# Bordetella pertussis PKHD-type hydroxylase BP3529 (BP3529)

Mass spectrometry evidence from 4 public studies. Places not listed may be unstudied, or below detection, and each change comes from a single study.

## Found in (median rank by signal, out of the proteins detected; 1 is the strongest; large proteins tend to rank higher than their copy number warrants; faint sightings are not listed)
- cultured cells | no. 470 of 1500 (3 studies, 350 to 540)

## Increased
- Bordetella pertussis Tohama I cultured in Steiner-Scholte medium; iron-depleted vs iron-replete medium, wild type: 6× (n=4)
- Bordetella pertussis Tohama I cultured in Steiner-Scholte medium; iron-depleted vs iron-replete medium, hfq mutant: 4.3× (n=4)